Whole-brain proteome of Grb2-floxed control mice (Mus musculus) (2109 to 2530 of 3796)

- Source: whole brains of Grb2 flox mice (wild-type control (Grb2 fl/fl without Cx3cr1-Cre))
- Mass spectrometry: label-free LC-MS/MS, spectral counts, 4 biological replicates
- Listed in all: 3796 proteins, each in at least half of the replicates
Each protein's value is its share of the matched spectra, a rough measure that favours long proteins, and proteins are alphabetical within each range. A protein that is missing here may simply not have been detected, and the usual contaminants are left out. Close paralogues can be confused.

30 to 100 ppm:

| Gene | Name |
| --- | --- |
| Aamp | Angio-associated migratory cell protein |
| Abhd6 | Monoacylglycerol lipase ABHD6 |
| Acad8 | Isobutyryl-CoA dehydrogenase, mitochondrial |
| Acbd6 | Acyl-CoA-binding domain-containing protein 6 |
| Acin1 | Apoptotic chromatin condensation inducer in the nucleus |
| Acp1 | Low molecular weight phosphotyrosine protein phosphatase |
| Acp2 | Lysosomal acid phosphatase |
| Adck1 | AarF domain-containing protein kinase 1 |
| Adcy2 | Adenylate cyclase type 2 |
| Ago2 | Protein argonaute-2 |
| Ahcyl2 | Putative adenosylhomocysteinase 3 |
| Aip | AH receptor-interacting protein |
| Ak4 | Adenylate kinase 4, mitochondrial |
| Akr1b10 | aldose reductase |
| Akt1s1 | Proline-rich AKT1 substrate 1 |
| Alad | Delta-aminolevulinic acid dehydratase |
| Ankmy2 | Ankyrin repeat and MYND domain-containing protein 2 |
| Anks1b | Ankyrin repeat and sterile alpha motif domain-containing protein 1B |
| Anxa2 | Annexin A2 |
| Ap1s1 | AP-1 complex subunit sigma-1A |
| Ap3s2 | AP-3 complex subunit sigma-2 |
| Apba2 | Amyloid-beta A4 precursor protein-binding family A member 2 |
| Appl2 | DCC-interacting protein 13-beta |
| Aprt | Adenine phosphoribosyltransferase |
| Arfgap2 | ADP-ribosylation factor GTPase-activating protein 2 |
| Arhgap23 | Rho GTPase-activating protein 23 |
| Arl1 | ADP-ribosylation factor-like protein 1 |
| Armcx3 | Armadillo repeat-containing X-linked protein 3 |
| Asap2 | Arf-GAP with SH3 domain, ANK repeat and PH domain-containing protein 2 |
| Asl | Argininosuccinate lyase |
| Ate1 | Arginyl-tRNA--protein transferase 1 |
| Atg2b | Autophagy-related protein 2 homolog B |
| Atl2 | Atlastin-2 |
| Atp5f1e | ATP synthase F(1) complex subunit epsilon, mitochondrial |
| Atp5me | ATP synthase F(0) complex subunit e, mitochondrial |
| AW551984 | von Willebrand factor A domain-containing protein 5A |
| Babam2 | BRISC and BRCA1-A complex member 2 |
| Bag5 | BAG family molecular chaperone regulator 5 |
| Bles03 | UPF0696 protein C11orf68 homolog |
| Btf3l4 | Transcription factor BTF3 homolog 4 |
| Camkk1 | Calcium/calmodulin-dependent protein kinase kinase 1 |
| Carm1 | Histone-arginine methyltransferase CARM1 |
| Carmil2 | Capping protein, Arp2/3 and myosin-I linker protein 2 |
| Ccdc6 | Coiled-coil domain-containing protein 6 |
| Ccdc93 | Coiled-coil domain-containing protein 93 |
| Ccny | Cyclin-Y |
| Cd99l2 | CD99 antigen-like protein 2 |
| Cdkl5 | Cyclin-dependent kinase-like 5 |
| Cdkn1b | Cyclin-dependent kinase inhibitor 1B |
| Celf1 | CUGBP Elav-like family member 1 |
| Cenpv | Centromere protein V |
| Chga | Chromogranin-A |
| Chgb | Secretogranin-1 |
| Chid1 | Chitinase domain-containing protein 1 |
| Chm | Rab proteins geranylgeranyltransferase component A 1 |
| Chmp5 | Charged multivesicular body protein 5 |
| Clcn4 | H(+)/Cl(-) exchange transporter 4 |
| Clpb | Mitochondrial disaggregase |
| Clpx | ATP-dependent clpX-like chaperone, mitochondrial |
| Cluh | Clustered mitochondria protein homolog |
| Clybl | Citramalyl-CoA lyase, mitochondrial |
| Cmtr1 | Cap-specific mRNA (nucleoside-2'-O-)-methyltransferase 1 |
| Cnr1 | Cannabinoid receptor 1 |
| Coasy | Bifunctional coenzyme A synthase |
| Cops7a | COP9 signalosome complex subunit 7a |
| Cox6b1 | Cytochrome c oxidase subunit 6B1 |
| Cpne7 | Copine-7 |
| Cpt2 | Carnitine O-palmitoyltransferase 2, mitochondrial |
| Creld1 | Protein disulfide isomerase Creld1 |
| Crnkl1 | Crooked neck-like protein 1 |
| Cryzl1 | Quinone oxidoreductase-like protein 1 |
| Cstb | Cystatin-B |
| Cstf2 | Cleavage stimulation factor subunit 2 |
| Ctnnbl1 | Beta-catenin-like protein 1 |
| Custos | Protein CUSTOS |
| Cyld | Ubiquitin carboxyl-terminal hydrolase CYLD |
| Dad1 | Dolichyl-diphosphooligosaccharide--protein glycosyltransferase subunit DAD1 |
| Dap3 | Small ribosomal subunit protein mS29 |
| Dcc | Netrin receptor DCC |
| Ddhd2 | Triacylglycerol hydrolase DDHD2 |
| Dennd10 | DENN domain-containing protein 10 |
| Dgkz | Diacylglycerol kinase zeta |
| Dhcr7 | 7-dehydrocholesterol reductase |
| Dhrs4 | Dehydrogenase/reductase SDR family member 4 |
| Dnajb5 | DnaJ homolog subfamily B member 5 |
| Dnajb6 | DnaJ homolog subfamily B member 6 |
| Dnajc8 | DnaJ homolog subfamily C member 8 |
| Dpm1 | Dolichol-phosphate mannosyltransferase subunit 1 |
| Dynll2 | Dynein light chain 2, cytoplasmic |
| Ech1 | Delta(3,5)-Delta(2,4)-dienoyl-CoA isomerase, mitochondrial |
| Echdc1 | Ethylmalonyl-CoA decarboxylase |
| Ehd4 | EH domain-containing protein 4 |
| Eif2b1 | Translation initiation factor eIF2B subunit alpha |
| Eif2b3 | Translation initiation factor eIF2B subunit gamma |
| Eif5b | Eukaryotic translation initiation factor 5B |
| Elavl4 | ELAV-like protein 4 |
| Elfn2 | Protein phosphatase 1 regulatory subunit 29 |
| Emc2 | ER membrane protein complex subunit 2 |
| Epdr1 | Mammalian ependymin-related protein 1 |
| Ephb2 | Ephrin type-B receptor 2 |
| Erh | Enhancer of rudimentary homolog |
| Erlin2 | Erlin-2 |
| Ermn | Ermin |
| Esyt1 | Extended synaptotagmin-1 |
| Fads2 | Acyl-CoA 6-desaturase |
| Faf1 | FAS-associated factor 1 |
| Fam131b | Protein FAM131B |
| Fam136a | Protein FAM136A |
| Fam169a | Soluble lamin-associated protein of 75 kDa |
| Far1 | Fatty acyl-CoA reductase 1 |
| Fez1 | Fasciculation and elongation protein zeta-1 |
| Fgf12 | Fibroblast growth factor 12 |
| Fhl2 | Four and a half LIM domains protein 2 |
| Fkbp15 | FK506-binding protein 15 |
| Fkbp2 | Peptidyl-prolyl cis-trans isomerase FKBP2 |
| Fnbp1 | Formin-binding protein 1 |
| Frmd4a | FERM domain-containing protein 4A |
| Fxr1 | RNA-binding protein FXR1 |
| Fxr2 | RNA-binding protein FXR2 |
| Gabra3 | Gamma-aminobutyric acid receptor subunit alpha-3 |
| Galk1 | Galactokinase |
| Gamt | Guanidinoacetate N-methyltransferase |
| Garnl3 | GTPase-activating Rap/Ran-GAP domain-like protein 3 |
| Gclm | Glutamate--cysteine ligase regulatory subunit |
| Gde1 | Glycerophosphodiester phosphodiesterase 1 |
| Gdpgp1 | GDP-D-glucose phosphorylase 1 |
| Gfm1 | Elongation factor G, mitochondrial |
| Gfod1 | Glucose-fructose oxidoreductase domain-containing protein 1 |
| Ggct | Gamma-glutamylcyclotransferase |
| Gldc | Glycine dehydrogenase (decarboxylating), mitochondrial |
| Glrx | Glutaredoxin-1 |
| Gm5124 | EG331392 protein |
| Gnb4 | Guanine nucleotide-binding protein subunit beta-4 |
| Gng3 | Guanine nucleotide-binding protein G(I)/G(S)/G(O) subunit gamma-3 |
| Gng7 | Guanine nucleotide-binding protein G(I)/G(S)/G(O) subunit gamma-7 |
| Golga2 | Golgin subfamily A member 2 |
| Gpd1 | Glycerol-3-phosphate dehydrogenase [NAD(+)], cytoplasmic |
| Gprin3 | G protein-regulated inducer of neurite outgrowth 3 |
| Grpel1 | GrpE protein homolog 1, mitochondrial |
| Gsdme | Gasdermin-E |
| H1-0 | Histone H1.0 |
| H2az1 | Histone H2A.Z |
| Hccs | Holocytochrome c-type synthase |
| Hcn1 | Potassium/sodium hyperpolarization-activated cyclic nucleotide-gated channel 1 |
| Hectd1 | E3 ubiquitin-protein ligase HECTD1 |
| Hecw2 | E3 ubiquitin-protein ligase HECW2 |
| Hid1 | Protein HID1 |
| Hnrnph3 | Heterogeneous nuclear ribonucleoprotein H3 |
| Hsd17b11 | Estradiol 17-beta-dehydrogenase 11 |
| Hsd17b8 | (3R)-3-hydroxyacyl-CoA dehydrogenase |
| Igsf3 | Immunoglobulin superfamily member 3 |
| Ipcef1 | Interactor protein for cytohesin exchange factors 1 |
| Isca1 | Iron-sulfur cluster assembly 1 homolog, mitochondrial |
| Isoc1 | Isochorismatase domain-containing protein 1 |
| Ist1 | IST1 homolog |
| Itfg1 | T-cell immunomodulatory protein |
| Itgb1 | Integrin beta-1 |
| Itm2b | Integral membrane protein 2B |
| Itm2c | Integral membrane protein 2C |
| Kgd4 | Alpha-ketoglutarate dehydrogenase component 4 |
| Lactb | Serine beta-lactamase-like protein LACTB, mitochondrial |
| Lamp1 | Lysosome-associated membrane glycoprotein 1 |
| Lamp2 | Lysosome-associated membrane glycoprotein 2 |
| Lars2 | Probable leucine--tRNA ligase, mitochondrial |
| Lcp1 | Plastin-2 |
| Limch1 | LIM and calponin homology domains-containing protein 1 |
| Llgl1 | Lethal(2) giant larvae protein homolog 1 |
| Lmnb2 | Lamin-B2 |
| Lpcat1 | Lysophosphatidylcholine acyltransferase 1 |
| Lss | Lanosterol synthase |
| Luc7l2 | Putative RNA-binding protein Luc7-like 2 |
| M6pr | Cation-dependent mannose-6-phosphate receptor |
| Magoh | Protein mago nashi homolog |
| Maob | Amine oxidase [flavin-containing] B |
| Map2k2 | Dual specificity mitogen-activated protein kinase kinase 2 |
| Mapk9 | Mitogen-activated protein kinase 9 |
| Marchf5 | E3 ubiquitin-protein ligase MARCHF5 |
| Matn4 | Matrilin-4 |
| Me2 | NAD-dependent malic enzyme, mitochondrial |
| Mgst3 | Glutathione S-transferase 3, mitochondrial |
| Mien1 | Migration and invasion enhancer 1 |
| Mocs3 | Adenylyltransferase and sulfurtransferase MOCS3 |
| Mpc1 | Mitochondrial pyruvate carrier 1 |
| Mpdu1 | Mannose-P-dolichol utilization defect 1 protein |
| Mpp1 | 55 kDa erythrocyte membrane protein |
| Mpp3 | MAGUK p55 subfamily member 3 |
| Mras | Ras-related protein M-Ras |
| Mrpl16 | Large ribosomal subunit protein uL16m |
| Mrpl3 | Large ribosomal subunit protein uL3m |
| Mrpl37 | Large ribosomal subunit protein mL37 |
| Mrpl40 | Large ribosomal subunit protein mL40 |
| Mrps30 | Large ribosomal subunit protein mL65 |
| Mrps35 | Small ribosomal subunit protein mS35 |
| Mrps5 | Small ribosomal subunit protein uS5m |
| Mrrf | Ribosome-recycling factor, mitochondrial |
| Mrtfb | Myocardin-related transcription factor B |
| Msi2 | RNA-binding protein Musashi homolog 2 |
| Mta2 | Metastasis-associated protein MTA2 |
| Mtap | S-methyl-5'-thioadenosine phosphorylase |
| Mtmr7 | Phosphatidylinositol-3-phosphate phosphatase MTMR7 |
| Mtnd4 | NADH-ubiquinone oxidoreductase chain 4 |
| Mycbp2 | E3 ubiquitin-protein ligase MYCBP2 |
| Mydgf | Myeloid-derived growth factor |
| Naa10 | N-alpha-acetyltransferase 10 |
| Nacad | NAC-alpha domain-containing protein 1 |
| Nagk | N-acetyl-D-glucosamine kinase |
| Ncstn | Nicastrin |
| Ndel1 | Nuclear distribution protein nudE-like 1 |
| Ndufa5 | NADH dehydrogenase [ubiquinone] 1 alpha subcomplex subunit 5 |
| Ndufaf2 | NADH dehydrogenase [ubiquinone] 1 alpha subcomplex assembly factor 2 |
| Ndufb8 | NADH dehydrogenase [ubiquinone] 1 beta subcomplex subunit 8, mitochondrial |
| Ndufb9 | NADH dehydrogenase [ubiquinone] 1 beta subcomplex subunit 9 |
| Ndufs7 | NADH dehydrogenase [ubiquinone] iron-sulfur protein 7, mitochondrial |
| Necab1 | N-terminal EF-hand calcium-binding protein 1 |
| Nectin1 | Nectin-1 |
| Negr1 | Neuronal growth regulator 1 |
| Nell2 | Protein kinase C-binding protein NELL2 |
| Nenf | Neudesin |
| Nif3l1 | NIF3-like protein 1 |
| Nlgn2 | Neuroligin-2 |
| Nme3 | Nucleoside diphosphate kinase 3 |
| Nol3 | Nucleolar protein 3 |
| Nolc1 | Nucleolar and coiled-body phosphoprotein 1 |
| Nop56 | Nucleolar protein 56 |
| Nop58 | Nucleolar protein 58 |
| Nrgn | Neurogranin |
| Nrp2 | Neuropilin-2 |
| Nucb2 | Nucleobindin-2 |
| Nucks1 | Nuclear ubiquitous casein and cyclin-dependent kinase substrate 1 |
| Nudt16 | U8 snoRNA-decapping enzyme |
| Ociad1 | OCIA domain-containing protein 1 |
| Olfm1 | Noelin |
| Opcml | Opioid binding protein/cell adhesion molecule-like |
| Osbpl6 | Oxysterol-binding protein-related protein 6 |
| Oscp1 | Protein OSCP1 |
| Pabpc4 | Polyadenylate-binding protein |
| Pacsin2 | Protein kinase C and casein kinase substrate in neurons protein 2 |
| Pak3 | Serine/threonine-protein kinase PAK 3 |
| Palmd | Palmdelphin |
| Panx1 | Pannexin-1 |
| Pcbp3 | Poly(rC)-binding protein 3 |
| Pdcd10 | Programmed cell death protein 10 |
| Pdcd4 | Programmed cell death protein 4 |
| Pdk1 | [Pyruvate dehydrogenase (acetyl-transferring)] kinase isozyme 1, mitochondrial |
| Pdpk1 | 3-phosphoinositide-dependent protein kinase 1 |
| Pdpr | Pyruvate dehydrogenase phosphatase regulatory subunit, mitochondrial |
| Pfdn5 | Prefoldin subunit 5 |
| Pgbd5 | PiggyBac transposable element-derived protein 5 |
| Pgm3 | Phosphoacetylglucosamine mutase |
| Pgs1 | CDP-diacylglycerol--glycerol-3-phosphate 3-phosphatidyltransferase, mitochondrial |
| Pi4k2a | Phosphatidylinositol 4-kinase type 2-alpha |
| Pick1 | PRKCA-binding protein |
| Pigt | GPI-anchor transamidase component PIGT |
| Pik3c3 | Phosphatidylinositol 3-kinase catalytic subunit type 3 |
| Pkia | cAMP-dependent protein kinase inhibitor alpha |
| Plcl1 | Inactive phospholipase C-like protein 1 |
| Plin3 | Perilipin-3 |
| Plpp3 | Phospholipid phosphatase 3 |
| Pmpcb | Mitochondrial-processing peptidase subunit beta |
| Poldip2 | Polymerase delta-interacting protein 2 |
| Ppfia4 | Liprin-alpha 4 |
| Ppp2ca | Serine/threonine-protein phosphatase 2A catalytic subunit alpha isoform |
| Ppt1 | Palmitoyl-protein thioesterase 1 |
| Prpf6 | Pre-mRNA-processing factor 6 |
| Prps2 | Ribose-phosphate pyrophosphokinase 2 |
| Prr36 | Proline rich 36 |
| Prrt3 | Proline-rich transmembrane protein 3 |
| Psme3 | Proteasome activator complex subunit 3 |
| Psmg1 | Proteasome assembly chaperone 1 |
| Psph | Phosphoserine phosphatase |
| Ptbp1 | Polypyrimidine tract-binding protein 1 |
| Ptgds | Prostaglandin-H2 D-isomerase |
| Ptgr2 | Prostaglandin reductase 2 |
| Ptprj | Receptor-type tyrosine-protein phosphatase eta |
| Purg | Purine-rich element-binding protein gamma |
| Pvalb | Parvalbumin alpha |
| Pym1 | Partner of Y14 and mago |
| Pzp | Pregnancy zone protein |
| Rab31 | Ras-related protein Rab-31 |
| Rab39b | Ras-related protein Rab-39B |
| Rab4a | Ras-related protein Rab-4A |
| Rab8b | Ras-related protein Rab-8B |
| Rab9a | Ras-related protein Rab-9A |
| Rabggtb | Geranylgeranyl transferase type-2 subunit beta |
| Rabl6 | Rab-like protein 6 |
| Rac3 | Ras-related C3 botulinum toxin substrate 3 |
| Rae1 | mRNA export factor |
| Ralb | Ras-related protein Ral-B |
| Ranbp9 | Ran-binding protein 9 |
| Rapgef4 | Rap guanine nucleotide exchange factor 4 |
| Rasa1 | Ras GTPase-activating protein 1 |
| Rasgrf2 | Ras-specific guanine nucleotide-releasing factor 2 |
| Rbm12 | RNA-binding protein 12 |
| Rbm26 | RNA-binding protein 26 |
| Rbm39 | RNA-binding protein 39 |
| Rbx1 | E3 ubiquitin-protein ligase RBX1 |
| Rcc2 | Protein RCC2 |
| Rcn1 | Reticulocalbin-1 |
| Rdh11 | Retinol dehydrogenase 11 |
| Rer1 | Protein RER1 |
| Rftn2 | Raftlin-2 |
| Rimoc1 | RAB7A-interacting MON1-CCZ1 complex subunit 1 |
| Rlbp1 | Retinaldehyde-binding protein 1 |
| Rpl29 | Large ribosomal subunit protein eL29 |
| Rpl36a | Large ribosomal subunit protein eL42 |
| Rprd1a | Regulation of nuclear pre-mRNA domain-containing protein 1A |
| Rps26 | Small ribosomal subunit protein eS26 |
| Rps6ka2 | Ribosomal protein S6 kinase alpha-2 |
| Rragc | Ras-related GTP-binding protein C |
| RtcA | RNA 3'-terminal phosphate cyclase |
| Rwdd1 | RWD domain-containing protein 1 |
| S100b | Protein S100-B |
| Sacs | Sacsin |
| Sar1a | Small COPII coat GTPase SAR1A |
| Sars2 | Serine--tRNA ligase, mitochondrial |
| Scn2b | Sodium channel regulatory subunit beta-2 |
| Sdhd | Succinate dehydrogenase [ubiquinone] cytochrome b small subunit, mitochondrial |
| Sec16a | Protein transport protein Sec16A |
| Sec61a2 | Protein transport protein Sec61 subunit alpha isoform 2 |
| Selenbp1 | Methanethiol oxidase |
| Septin4 | Septin-4 |
| Serinc1 | Serine incorporator 1 |
| Serpinh1 | Serpin H1 |
| Setd7 | Histone-lysine N-methyltransferase SETD7 |
| Sez6l | Seizure 6-like protein |
| Sgtb | Small glutamine-rich tetratricopeptide repeat-containing protein beta |
| Sh3bgrl3 | SH3 domain-binding glutamic acid-rich-like protein 3 |
| Sh3gl3 | Endophilin-A3 |
| Shank2 | SH3 and multiple ankyrin repeat domains protein 2 |
| Shoc2 | Leucine-rich repeat protein SHOC-2 |
| Slc12a2 | Solute carrier family 12 member 2 |
| Slc25a18 | Mitochondrial glutamate carrier 2 |
| Slc27a1 | Long-chain fatty acid transport protein 1 |
| Slc2a1 | Solute carrier family 2, facilitated glucose transporter member 1 |
| Slc7a8 | Large neutral amino acids transporter small subunit 2 |
| Slc9a1 | Sodium/hydrogen exchanger 1 |
| Smarce1 | SWI/SNF-related matrix-associated actin-dependent regulator of chromatin subfamily E member 1 |
| Smc1a | Structural maintenance of chromosomes protein 1A |
| Snrpf | Small nuclear ribonucleoprotein F |
| Snx16 | Sorting nexin-16 |
| Sorbs1 | Sorbin and SH3 domain-containing protein 1 |
| Spock2 | Testican-2 |
| Spryd4 | SPRY domain-containing protein 4 |
| Sqstm1 | Sequestosome-1 |
| Srprb | Signal recognition particle receptor subunit beta |
| Ssr4 | Translocon-associated protein subunit delta |
| Stim1 | Stromal interaction molecule 1 |
| Stmn3 | Stathmin-3 |
| Stt3b | Dolichyl-diphosphooligosaccharide--protein glycosyltransferase subunit STT3B |
| Stub1 | E3 ubiquitin-protein ligase CHIP |
| Stum | Protein stum homolog |
| Stx6 | Syntaxin-6 |
| Stxbp5l | Syntaxin-binding protein 5-like |
| Surf4 | Surfeit locus protein 4 |
| Svop | Synaptic vesicle 2-related protein |
| Syne1 | Nesprin-1 |
| Synrg | Synergin gamma |
| Taco1 | Translational activator of cytochrome c oxidase 1 |
| Tagln2 | Transgelin-2 |
| Tbc1d15 | TBC1 domain family member 15 |
| Tbcc | Tubulin-specific chaperone C |
| Tbrg4 | FAST kinase domain-containing protein 4 |
| Tcp11l1 | T-complex protein 11-like protein 1 |
| Tdrkh | Tudor and KH domain-containing protein |
| Tenm2 | Teneurin-2 |
| Tenm4 | Teneurin-4 |
| Th | Tyrosine 3-monooxygenase |
| Tial1 | Nucleolysin TIAR |
| Tigar | Fructose-2,6-bisphosphatase TIGAR |
| Tm9sf2 | Transmembrane 9 superfamily member 2 |
| Tmed4 | Transmembrane emp24 domain-containing protein 4 |
| Tmem163 | Transmembrane protein 163 |
| Tmem30a | Cell cycle control protein 50A |
| Tmem35a | Novel acetylcholine receptor chaperone |
| Tomm40 | Mitochondrial import receptor subunit TOM40 homolog |
| Top1 | DNA topoisomerase 1 |
| Tprg1l | Tumor protein p63-regulated gene 1-like protein |
| Tra2b | Transformer-2 protein homolog beta |
| Trappc1 | Trafficking protein particle complex subunit 1 |
| Trappc3 | Trafficking protein particle complex subunit 3 |
| Trappc8 | Trafficking protein particle complex 8 |
| Trim32 | E3 ubiquitin-protein ligase TRIM32 |
| Tsc2 | Tuberin |
| Tsr2 | Pre-rRNA-processing protein TSR2 homolog |
| Ttr | Transthyretin |
| Ttyh3 | Protein tweety homolog 3 |
| Tubgcp2 | Gamma-tubulin complex component 2 |
| Txndc12 | Thioredoxin domain-containing protein 12 |
| Txndc17 | Thioredoxin domain-containing protein 17 |
| Uap1l1 | UDP-N-acetylhexosamine pyrophosphorylase-like protein 1 |
| Ube2i | SUMO-conjugating enzyme UBC9 |
| Ube2m | NEDD8-conjugating enzyme Ubc12 |
| Ube4a | Ubiquitin conjugation factor E4 A |
| Ublcp1 | Ubiquitin-like domain-containing CTD phosphatase 1 |
| Ubxn6 | UBX domain-containing protein 6 |
| Ufc1 | Ubiquitin-fold modifier-conjugating enzyme 1 |
| Uqcr10 | Cytochrome b-c1 complex subunit 9 |
| Uros | Uroporphyrinogen-III synthase |
| Usp24 | Ubiquitin carboxyl-terminal hydrolase 24 |
| Usp46 | Ubiquitin carboxyl-terminal hydrolase 46 |
| Usp8 | Ubiquitin carboxyl-terminal hydrolase 8 |
| Vamp1 | Vesicle-associated membrane protein 1 |
| Vamp4 | Vesicle-associated membrane protein 4 |
| Vcan | Versican core protein |
| Vim | Vimentin |
| Vmp1 | Vacuole membrane protein 1 |
| Vps25 | Vacuolar protein-sorting-associated protein 25 |
| Vta1 | Vacuolar protein sorting-associated protein VTA1 homolog |
| Washc4 | WASH complex subunit 4 |
| Washc5 | WASH complex subunit 5 |
| Wdr11 | WD repeat-containing protein 11 |
| Wdr26 | WD repeat-containing protein 26 |
| Wdr54 | WD repeat-containing protein 54 |
| Wdr77 | Methylosome protein WDR77 |
| Wdr82 | WD repeat-containing protein 82 |
| Wipi2 | WD repeat domain phosphoinositide-interacting protein 2 |
| Wnk1 | Serine/threonine-protein kinase WNK1 |
| Xpot | Exportin-T |
| Ythdf3 | YTH domain-containing family protein 3 |
| Zc3h15 | Zinc finger CCCH domain-containing protein 15 |
| Zyg11b | Protein zyg-11 homolog B |
| Zzef1 | Zinc finger ZZ-type and EF-hand domain-containing protein 1 |